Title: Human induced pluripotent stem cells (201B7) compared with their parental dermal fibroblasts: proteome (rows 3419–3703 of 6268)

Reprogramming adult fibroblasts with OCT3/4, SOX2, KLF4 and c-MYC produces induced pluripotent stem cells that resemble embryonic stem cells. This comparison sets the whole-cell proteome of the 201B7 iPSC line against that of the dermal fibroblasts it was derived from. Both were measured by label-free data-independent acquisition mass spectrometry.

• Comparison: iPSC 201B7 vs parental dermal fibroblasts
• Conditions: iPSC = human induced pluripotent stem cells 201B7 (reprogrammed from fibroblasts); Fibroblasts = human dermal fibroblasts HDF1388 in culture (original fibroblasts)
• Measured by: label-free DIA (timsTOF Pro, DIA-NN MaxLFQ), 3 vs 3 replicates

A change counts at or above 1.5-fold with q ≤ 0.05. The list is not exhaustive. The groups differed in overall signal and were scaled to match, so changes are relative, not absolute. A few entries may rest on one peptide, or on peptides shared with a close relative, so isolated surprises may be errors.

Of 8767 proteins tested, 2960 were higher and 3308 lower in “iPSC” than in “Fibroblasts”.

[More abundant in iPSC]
TDP1: 2.8×, 3/3 agree; ADH7: 2.8×, 3/3 agree; LSM2: 2.8×, 3/3 agree; TRIM27: 2.8×, 3/3 agree; CSNK1E: 2.8×, 3/3 agree; LARS2: 2.8×, 3/3 agree; SIRT5: 2.8×, 3/3 agree; MKRN1: 2.8×, 3/3 agree; EXOSC5: 2.8×, 3/3 agree; CCNK: 2.8×, 3/3 agree; TCEAL4: 2.8×, 3/3 agree; PGAM5: 2.8×, 3/3 agree; GTPBP2: 2.8×, 3/3 agree; FASN: 2.8×, 3/3 agree; MYBBP1A: 2.8×, 2/2 agree; PPID: 2.8×, 3/3 agree; CTNNAL1: 2.8×, 3/3 agree; POLR2H: 2.8×, 3/3 agree; GALNT1: 2.8×, 3/3 agree; KIF23: 2.8×, 3/3 agree; CTNNBL1: 2.8×, 3/3 agree; FNBP4: 2.8×, 3/3 agree.
QRSL1: 2.8×, 3/3 agree; UBXN7: 2.8×, 3/3 agree; POLR1D: 2.8×, 3/3 agree; GNA14: 2.8×, 3/3 agree; UBR5: 2.8×, 3/3 agree; TSFM: 2.8×, 3/3 agree; BRMS1: 2.7×, 3/3 agree; RBM15: 2.7×, 3/3 agree; MRPL16: 2.7×, 3/3 agree; RPF2: 2.7×, 3/3 agree; SSB: 2.7×, 3/3 agree; TMEM160: 2.7×, 3/3 agree; CASP9: 2.7×, 3/3 agree; PUM1: 2.7×, 3/3 agree; MRPS12: 2.7×, 3/3 agree; SLC25A17: 2.7×, 3/3 agree; SMC2: 2.7×, 3/3 agree; PIH1D1: 2.7×, 3/3 agree; HAUS6: 2.7×, 3/3 agree; GOLM1: 2.7×, 3/3 agree; TPRN: 2.7×, 3/3 agree; FABP5: 2.7×, 3/3 agree.
RBM6: 2.7×, 3/3 agree; CAPRIN1: 2.7×, 3/3 agree; ZNF629: 2.7×, 3/3 agree; ZC3H18: 2.7×, 3/3 agree; INTS11: 2.7×, 3/3 agree; SMCR8: 2.7×, 3/3 agree; HNRNPL: 2.7×, 3/3 agree; SETD1A: 2.7×, 3/3 agree; RPAP1: 2.7×, 3/3 agree; DFFB: 2.7×, 3/3 agree; PJA2: 2.7×, 3/3 agree; GTF3C6: 2.7×, 3/3 agree; CKS2: 2.7×, 3/3 agree; YTHDF1: 2.7×, 3/3 agree; EMC10: 2.7×, 3/3 agree; HMG20A: 2.7×, 3/3 agree; YEATS2: 2.7×, 3/3 agree; BYSL: 2.7×, 3/3 agree; POLR2K: 2.7×, 3/3 agree; TOM1L1: 2.7×, 3/3 agree; CLUH: 2.7×, 3/3 agree; ACTL6A: 2.7×, 3/3 agree.
AGTPBP1: 2.7×, 3/3 agree; NYNRIN: 2.7×, 3/3 agree; AQR: 2.7×, 3/3 agree; TLCD1: 2.7×, 3/3 agree; NIPSNAP1: 2.7×, 3/3 agree; SART1: 2.7×, 3/3 agree; AKAP8: 2.7×, 3/3 agree; UHRF2: 2.7×, 3/3 agree; MEN1: 2.7×, 3/3 agree; COIL: 2.7×, 3/3 agree; RPUSD3: 2.7×, 3/3 agree; SSRP1: 2.7×, 3/3 agree; LTV1: 2.7×, 3/3 agree; SNIP1: 2.7×, 3/3 agree; ME2: 2.7×, 3/3 agree; GPN2: 2.7×, 3/3 agree; NOC4L: 2.7×, 3/3 agree; RBM7: 2.7×, 3/3 agree; SNCG: 2.7×, 3/3 agree; XRN2: 2.7×, 3/3 agree; SENP6: 2.7×, 3/3 agree; DROSHA: 2.7×, 3/3 agree.
HCFC1: 2.7×, 3/3 agree; RPUSD1: 2.7×, 3/3 agree; TEX10: 2.7×, 3/3 agree; CDC23: 2.7×, 3/3 agree; CDC42SE2: 2.7×, 2/2 agree; CNNM4: 2.7×, 3/3 agree; CUSTOS: 2.7×, 3/3 agree; PIBF1: 2.7×, 3/3 agree; SPATS2L: 2.7×, 3/3 agree; DGCR8: 2.7×, 3/3 agree; TRPM7: 2.7×, 3/3 agree; AHCTF1: 2.7×, 3/3 agree; TUSC2: 2.7×, 3/3 agree; OGA: 2.7×, 3/3 agree; NUP93: 2.7×, 3/3 agree; SPAG7: 2.7×, 3/3 agree; GLMN: 2.7×, 3/3 agree; LAMB3: 2.7×, 3/3 agree; NAA40: 2.7×, 3/3 agree; DDX20: 2.7×, 3/3 agree; INTS3: 2.7×, 3/3 agree; GCLC: 2.7×, 3/3 agree.
RBM25: 2.7×, 3/3 agree; PAXBP1: 2.7×, 3/3 agree; RCC1: 2.7×, 3/3 agree; METTL5: 2.6×, 3/3 agree; EXTL3: 2.6×, 3/3 agree; PDCD7: 2.6×, 3/3 agree; TAF7: 2.6×, 3/3 agree; PAK4: 2.6×, 3/3 agree; EXOSC7: 2.6×, 3/3 agree; TPT1: 2.6×, 3/3 agree; TARDBP: 2.6×, 3/3 agree; TIMM23: 2.6×, 3/3 agree; CTNNA2: 2.6×, 3/3 agree; RNMT: 2.6×, 3/3 agree; NLN: 2.6×, 3/3 agree; RPS15: 2.6×, 3/3 agree; CYB5R2: 2.6×, 3/3 agree; RAD21: 2.6×, 3/3 agree; PYCR2: 2.6×, 3/3 agree; SNRPC: 2.6×, 3/3 agree; CCAR1: 2.6×, 3/3 agree; DNAJC9: 2.6×, 3/3 agree.
STK35: 2.6×, 3/3 agree; LRPPRC: 2.6×, 3/3 agree; SAP18: 2.6×, 3/3 agree; COL4A2: 2.6×, 3/3 agree; B3GNT2: 2.6×, 3/3 agree; CWF19L1: 2.6×, 3/3 agree; RRP1: 2.6×, 3/3 agree; ISG20L2: 2.6×, 3/3 agree; TOMM20: 2.6×, 3/3 agree; AURKA: 2.6×, 3/3 agree.

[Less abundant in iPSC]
DEGS1: 3.4×, 3/3 agree; SCP2: 3.4×, 3/3 agree; POTEI: 3.4×, 3/3 agree; SUMF2: 3.4×, 3/3 agree; GAS6: 3.4×, 3/3 agree; TRANK1: 3.4×, 3/3 agree; NKAP: 3.4×, 3/3 agree; FZD6: 3.4×, 3/3 agree; HEBP1: 3.4×, 3/3 agree; TWSG1: 3.4×, 3/3 agree; P4HB: 3.4×, 3/3 agree; ARMC8: 3.4×, 3/3 agree; RRBP1: 3.4×, 3/3 agree; SRC: 3.4×, 3/3 agree; SLC44A1: 3.4×, 3/3 agree; SEPTIN10: 3.4×, 3/3 agree; LTBP2: 3.4×, 3/3 agree; TMEM106B: 3.4×, 3/3 agree.
GCLM: 3.4×, 3/3 agree; RGS10: 3.4×, 3/3 agree; SUN1: 3.4×, 3/3 agree; USP40: 3.3×, 3/3 agree; DNAJC13: 3.3×, 3/3 agree; EPG5: 3.3×, 3/3 agree; MICOS13: 3.3×, 3/3 agree; TNFRSF10C: 3.3×, 2/2 agree; TMEM231: 3.3×, 3/3 agree; AMPD2: 3.3×, 3/3 agree; TPM4: 3.3×, 3/3 agree; PDCD4: 3.3×, 3/3 agree; MLPH: 3.3×, 3/3 agree; KRIT1: 3.3×, 3/3 agree; RAP2B: 3.3×, 3/3 agree; CIAO1: 3.3×, 3/3 agree; TTPAL: 3.3×, 3/3 agree; COPG1: 3.3×, 3/3 agree.
GPR180: 3.3×, 3/3 agree; SCRN1: 3.3×, 3/3 agree; MYO10: 3.3×, 3/3 agree; NT5C2: 3.3×, 3/3 agree; VPS35L: 3.3×, 3/3 agree; ADA: 3.3×, 3/3 agree; STK11: 3.3×, 3/3 agree; STK38: 3.3×, 3/3 agree; NAGA: 3.3×, 3/3 agree; ANTXR1: 3.3×, 3/3 agree; STXBP3: 3.3×, 3/3 agree; FST: 3.3×, 3/3 agree; TBC1D9B: 3.3×, 3/3 agree; CORO1C: 3.3×, 3/3 agree; SVIL: 3.3×, 3/3 agree; COLGALT1: 3.3×, 3/3 agree; ANKIB1: 3.3×, 2/2 agree; LYSMD2: 3.3×, 3/3 agree.
LAMTOR2: 3.2×, 3/3 agree; STX7: 3.2×, 3/3 agree; MTDH: 3.2×, 3/3 agree; SLC35F6: 3.2×, 3/3 agree; QSOX1: 3.2×, 3/3 agree; AKR7A2: 3.2×, 3/3 agree; MYO1E: 3.2×, 3/3 agree; DHRS1: 3.2×, 3/3 agree; Q6ZSR9 (Uncharacterized protein FLJ45252): 3.2×, 3/3 agree; DCLK1: 3.2×, 3/3 agree; WASH6P: 3.2×, 3/3 agree; GMPPA: 3.2×, 3/3 agree; TBC1D20: 3.2×, 3/3 agree; PROCR: 3.2×, 3/3 agree; TMEM192: 3.2×, 3/3 agree; CDV3: 3.2×, 3/3 agree; ACP2: 3.2×, 3/3 agree; ZZEF1: 3.2×, 3/3 agree.
RBBP9: 3.2×, 3/3 agree; SCUBE2: 3.2×, 3/3 agree; ARRB1: 3.2×, 3/3 agree; GINM1: 3.2×, 3/3 agree; ACAA1: 3.2×, 3/3 agree; MINK1: 3.2×, 3/3 agree; ILK: 3.2×, 3/3 agree; VPS37B: 3.2×, 3/3 agree; SHFL: 3.2×, 3/3 agree; MARK2: 3.2×, 3/3 agree; DPP8: 3.2×, 3/3 agree; TTC8: 3.2×, 3/3 agree; GNAQ: 3.2×, 3/3 agree; SCRIB: 3.2×, 3/3 agree; MAN2B1: 3.2×, 3/3 agree; ABCB6: 3.2×, 3/3 agree; SERPINF1: 3.2×, 3/3 agree; MOCS2: 3.2×, 3/3 agree.
ITPR2: 3.2×, 3/3 agree; CRTC2: 3.2×, 2/2 agree; MBNL2: 3.2×, 3/3 agree; RAB1A: 3.2×, 3/3 agree; RASSF8: 3.2×, 3/3 agree; SUGCT: 3.2×, 2/2 agree; RASAL2: 3.2×, 3/3 agree; NEK9: 3.2×, 3/3 agree; CD40: 3.1×, 3/3 agree; FKBP11: 3.1×, 3/3 agree; C19orf12: 3.1×, 3/3 agree; CTTN: 3.1×, 3/3 agree; LAMP1: 3.1×, 3/3 agree; DIP2A: 3.1×, 3/3 agree; PDCD6IP: 3.1×, 3/3 agree; ZFP1: 3.1×, 3/3 agree; SDF4: 3.1×, 3/3 agree; SNX1: 3.1×, 3/3 agree.
RRM2B: 3.1×, 3/3 agree; ARF6: 3.1×, 3/3 agree; OAS3: 3.1×, 3/3 agree; GTDC1: 3.1×, 3/3 agree; WIPF3: 3.1×, 3/3 agree; ACAT1: 3.1×, 3/3 agree; TM9SF1: 3.1×, 3/3 agree; GNB2: 3.1×, 3/3 agree; NUMBL: 3.1×, 3/3 agree; DPY19L1: 3.1×, 3/3 agree; TMEM181: 3.1×, 2/2 agree; PGLS: 3.1×, 3/3 agree; ARHGAP1: 3.1×, 3/3 agree; EFS: 3.1×, 2/2 agree; AIDA: 3.1×, 3/3 agree; ATP6V1G1: 3.1×, 3/3 agree; TOR1AIP2: 3.1×, 3/3 agree; TP53I3: 3.1×, 3/3 agree.
SLC2A6: 3.1×, 3/3 agree; CDAN1: 3.1×, 3/3 agree; IDH3G: 3.1×, 3/3 agree; AP2A2: 3.1×, 3/3 agree; MMP14: 3.1×, 3/3 agree; TRIO: 3.1×, 3/3 agree; ALPK2: 3.1×, 3/3 agree; ADAMTSL1: 3.1×, 3/3 agree; PLCB4: 3.1×, 3/3 agree; MPPE1: 3.1×, 3/3 agree; SH3D19: 3.1×, 3/3 agree; TTC7B: 3.1×, 3/3 agree; NDST1: 3.1×, 3/3 agree; PPM1F: 3.1×, 3/3 agree; RAB5C: 3×, 3/3 agree; MALT1: 3×, 3/3 agree; ROCK2: 3×, 3/3 agree.